# CapZ-interacting protein (RCSD1), Homo sapiens (entries 1 to 166 of 333)

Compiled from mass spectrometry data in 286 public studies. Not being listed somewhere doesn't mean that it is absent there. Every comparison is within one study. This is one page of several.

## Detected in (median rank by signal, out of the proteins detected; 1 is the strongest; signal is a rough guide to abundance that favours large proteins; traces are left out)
- B-ALL cells | no. 110 of 1800 (1 study)
- SEM cells | no. 300 of 8100 (1 study)
- NALM-6 cells | no. 320 of 8100 (1 study)
- B cells | no. 270 of 4400 (2 studies, 140 to 400)
- RS4;11 cells | no. 440 of 5800 (1 study)
- neutrophils | no. 310 of 2900 (5 studies, 96 to 550)
- JJN-3 cells | no. 560 of 8400 (1 study)
- JeKo-1 cells | no. 460 of 5500 (1 study)
- OCI-AML2 cells | no. 460 of 5200 (2 studies, 340 to 570)
- blood neutrophils | no. 480 of 3900 (8 studies, middle half 460 to 860)
- T-ALL cells | no. 540 of 4800 (2 studies, 490 to 590)
- CD34+ hematopoietic stem/progenitor cells | no. 680 of 7000 (1 study)
- monocytes | no. 460 of 3000 (3 studies, 220 to 470)
- bronchoalveolar lavage fluid (Homo sapiens with Severe acute respiratory syndrome coronavirus 2) | no. 240 of 720 (1 study)
- PL-21 cells | no. 690 of 5700 (1 study)
- peripheral blood mononuclear cells | no. 720 of 5900 (5 studies, 690 to 2200)
- SeAx cells | no. 550 of 3500 (1 study)
- spleen | no. 540 of 3200 (1 study)
- regulatory T cells | no. 540 of 3100 (1 study)
- tonsil | no. 700 of 5000 (1 study)
- AMO-1 cells | no. 720 of 5300 (1 study)
- leukemic stem/progenitor cells | no. 880 of 7800 (1 study)
- naive B cells | no. 580 of 3300 (2 studies, 440 to 730)
- bronchoalveolar lavage fluid | no. 470 of 2000 (1 study)
- LP-1 cells | no. 980 of 8100 (1 study)
- chronic lymphocytic leukemia cells | no. 680 of 3800 (3 studies, 670 to 810)
- OPM-2 cells | no. 990 of 8100 (1 study)
- Mono-Mac-6 cells | no. 860 of 6000 (1 study)
- leukocytes | no. 330 of 880 (1 study)
- NCI-H929 cells | no. 1000 of 8500 (1 study)
- conventional CD4+ T cells | no. 620 of 3000 (1 study)
- CD3+ T cells | no. 640 of 3100 (1 study)
- CD4+ T cells | no. 830 of 5200 (4 studies, 640 to 5000)
- OCI-AML5 cells | no. 890 of 5900 (1 study)
- KG-1 cells | no. 900 of 6000 (1 study)
- memory T cells | no. 880 of 5500 (1 study)
- mobilized peripheral blood CD34+ cells | no. 1100 of 8300 (1 study)
- ALL-SIL cells | no. 700 of 3300 (1 study)
- KMS-34 cells | no. 840 of 4700 (1 study)
- OCI-Ly1 cells | no. 1100 of 7900 (1 study)
- MOLM-13 cells | no. 950 of 5800 (3 studies, 800 to 1900)
- OCI-AML3 cells | no. 820 of 4300 (3 studies, 610 to 1700)
- peripheral blood leukocytes | no. 800 of 4100 (1 study)
- CD8+ T cell clones | no. 680 of 2800 (1 study)
- EOL-1 cells | no. 1000 of 5900 (1 study)
- SKM-1 cells | no. 1000 of 6000 (1 study)
- HSB-2 cells | no. 780 of 3300 (1 study)
- pelvis bone marrow | no. 1000 of 5500 (1 study)
- U937 cells | no. 1000 of 5400 (6 studies, 540 to 1600)
- P12-ICHIKAWA cells | no. 800 of 3300 (1 study)
- KBM-7 cells | no. 1200 of 7500 (1 study)
- kidney cortex | no. 440 of 960 (1 study)
- MOLT-16 cells | no. 830 of 3400 (1 study)
- mature monocyte-derived dendritic cells | no. 880 of 3800 (1 study)
- umbilical cord blood | no. 680 of 2200 (1 study)
- naive T cells | no. 1100 of 5400 (1 study)
- MM6 cells | no. 1100 of 5900 (1 study)
- RPMI-8226 cells | no. 1200 of 6200 (2 studies)
- AML cells | no. 1100 of 5800 (4 studies, 500 to 2500)
- KARPAS-45 cells | no. 870 of 3400 (1 study)
- iPSC-derived microglia | no. 1200 of 6500 (3 studies, 860 to 2800)
- vertebra bone marrow | no. 1100 of 5400 (1 study)
- KG-1a cells | no. 1200 of 6000 (1 study)
- lymphoblastoid cells | no. 960 of 3600 (2 studies, 930 to 990)
- monocyte-derived mature dendritic cells | no. 1000 of 3900 (1 study)
- thymus | no. 900 of 3100 (1 study)
- uterine fluid | no. 800 of 2400 (1 study)
- CD8+ T cells | no. 800 of 2400 (4 studies, 660 to 1500)
- CD4+CCR6+ T cells | no. 1200 of 5000 (1 study)
- Burkitt lymphoma tumor | no. 1200 of 4900 (1 study)
- SIG-M5 cells | no. 1300 of 5800 (1 study)
- MOLT-4 cells | no. 1300 of 5600 (2 studies, 1100 to 1500)
- HPB-ALL cells | no. 970 of 3200 (1 study)
- THP-1 cells (Homo sapiens with Semliki Forest virus) | no. 1200 of 4900 (1 study)
- monocyte-derived mature dendritic cells (Homo sapiens with Human alphaherpesvirus 2) | no. 1100 of 3900 (1 study)
- monocyte-derived mature dendritic cells (Homo sapiens with Human alphaherpesvirus 1) | no. 1100 of 3900 (1 study)
- THP-1 cells | no. 1300 of 5900 (13 studies, middle half 1000 to 2000)
- bone marrow | no. 1100 of 3800 (2 studies, 990 to 1200)
- mature monocyte-derived dendritic cells (Homo sapiens with human herpesvirus 1) | no. 1100 of 3800 (1 study)
- T cells | no. 1100 of 3900 (6 studies, 580 to 2200)
- skull bone marrow | no. 1200 of 4300 (1 study)
- HMy2.C1R cells | no. 1600 of 7700 (1 study)
- Kasumi-1 cells | no. 1200 of 4500 (3 studies, 1100 to 1600)
- Ramos cells | no. 1400 of 5500 (4 studies, 870 to 2000)
- SD-1 cells | no. 1400 of 5700 (1 study)
- NB4 cells | no. 1300 of 4900 (2 studies, 1000 to 1700)
- PEER cells | no. 1100 of 3400 (1 study)
- monocyte-derived dendritic cells | no. 880 of 2100 (1 study)
- U1 cells (Homo sapiens with Human immunodeficiency virus 1) | no. 1600 of 6400 (1 study)
- Jurkat cells | no. 1500 of 6200 (17 studies, middle half 930 to 1900)
- bone marrow plasma cells | no. 1400 of 4900 (2 studies, 1000 to 1700)
- peripheral blood AML blasts | no. 1500 of 5500 (1 study)
- mature monocyte-derived dendritic cells (Homo sapiens with human herpesvirus 2) | no. 1200 of 3800 (1 study)
- activated CD4+ T cells | no. 1200 of 3400 (1 study)
- AML blasts | no. 1500 of 5800 (2 studies, 1100 to 1900)
- MV4-11 cells | no. 1600 of 6300 (6 studies, 280 to 3600)
- low-density neutrophils | no. 1200 of 3200 (1 study)
- CCRF-CEM cells | no. 1200 of 3600 (1 study)
- intestine | no. 950 of 2200 (1 study)
- skeletal muscle fibers | no. 980 of 2300 (2 studies, 810 to 1200)
- CD34+ bone marrow cells | no. 1400 of 4100 (1 study)
- lung | no. 1700 of 6100 (4 studies, 730 to 3600)
- nasal secretions | no. 810 of 1400 (1 study)
- interventricular septum | no. 1600 of 5400 (1 study)
- colon | no. 1500 of 4800 (3 studies, 1400 to 2200)
- acute myeloid leukemia cells | no. 1500 of 4300 (1 study)
- MM.1S cells | no. 1700 of 5600 (8 studies, middle half 1100 to 2200)
- bone marrow leukemic blasts | no. 1100 of 2200 (1 study)
- ML-2 cells | no. 1800 of 5800 (1 study)
- peripheral blood leukemia cells | no. 1800 of 5600 (3 studies, 1500 to 2300)
- lymphoma cell lines | no. 2300 of 9100 (1 study)
- stem cell-derived cardiomyocyte aggregates | no. 1500 of 4000 (1 study)
- SUP-T1 cells | no. 1300 of 2700 (2 studies, 1200 to 1300)
- TEX cells | no. 2000 of 6800 (1 study)
- induced regulatory T cells | no. 1500 of 3500 (1 study)
- cardiac organoids | no. 1800 of 5200 (2 studies, 1800 to 1900)
- iPSC-derived cardiac cells | no. 2100 of 6800 (1 study)
- microglia | no. 2200 of 7200 (1 study)
- type 2 skeletal muscle fibers | no. 1100 of 1900 (1 study)
- T2 cells | no. 1800 of 4700 (1 study)
- THP-1 macrophages | no. 1900 of 4800 (8 studies, middle half 1400 to 3000)
- monocyte-derived macrophages | no. 1800 of 4300 (5 studies, 1600 to 2600)
- DKFZ-BT40 cells | no. 2100 of 5600 (1 study)
- LOUCY cells | no. 1700 of 3600 (1 study)
- pleura | no. 2100 of 5500 (1 study)
- breast tumor | no. 2400 of 6700 (1 study)
- muscle-tendon tissue | no. 1600 of 3000 (1 study)
- circulating osteoprogenitor cells | no. 1500 of 2900 (1 study)
- soleus muscle | no. 2000 of 4700 (2 studies, 1800 to 2200)
- pancreatic tumor | no. 2700 of 8200 (2 studies, 2500 to 2900)
- THP-1 cells (Homo sapiens with Mycobacterium marinum) | no. 1700 of 3100 (1 study)
- right atrium | no. 2200 of 5200 (2 studies, 1900 to 2500)
- vertebra | no. 2300 of 5700 (1 study)
- heart left ventricle | no. 2500 of 6800 (2 studies, 1600 to 3500)
- K562 cells | no. 2600 of 6900 (17 studies, middle half 1600 to 3000)
- tumor interstitial fluid | no. 1500 of 2200 (1 study)
- iPSC-derived cardiomyocytes | no. 2500 of 6000 (5 studies, 1000 to 6800)
- meningioma | no. 1500 of 2100 (1 study)
- liver | no. 2800 of 7500 (2 studies, 1600 to 4000)
- colon submucosa/wall | no. 1800 of 3000 (1 study)
- PLB-985 cells | no. 2600 of 5900 (1 study)
- OCI cells | no. 1800 of 2900 (1 study)
- skull | no. 2500 of 5100 (1 study)
- metastatic pancreatic ductal adenocarcinoma tumor | no. 2900 of 7000 (1 study)
- intermediate monocytes | no. 2300 of 4100 (1 study)
- left ventricle myocardium | no. 1900 of 2800 (1 study)
- left atrium | no. 2700 of 5300 (1 study)
- mitral valve | no. 2100 of 3000 (1 study)
- skeletal muscle | no. 2600 of 4700 (3 studies, 1100 to 3100)
- cardiac microtissue | no. 2200 of 3300 (1 study)
- heart | no. 2600 of 4200 (1 study)
- melanoma | no. 3400 of 7300 (1 study)
- prefrontal cortex | no. 3700 of 8500 (1 study)
- lung tumor | no. 3300 of 6600 (3 studies, 1900 to 4200)
- jejunal mucosa | no. 3300 of 6400 (1 study)
- CD4+ CAR-T cells | no. 2900 of 5100 (1 study)
- colon mucosa | no. 2700 of 4200 (1 study)
- CD8+ CAR-T cells | no. 3300 of 6400 (1 study)
- iPSC-derived macrophages | no. 2800 of 4500 (4 studies, 1600 to 3700)
- ileum | no. 2500 of 3500 (1 study)
- pelvis | no. 3100 of 5400 (1 study)
- left ventricle | no. 3200 of 5600 (4 studies, 2100 to 4200)
- colorectal tumor | no. 4300 of 10000 (1 study)
- dermal microvascular endothelial cells | no. 3500 of 6500 (1 study)
- synovial membrane | no. 3600 of 7000 (1 study)
- head and neck squamous cell carcinoma tumor | no. 4200 of 9200 (1 study)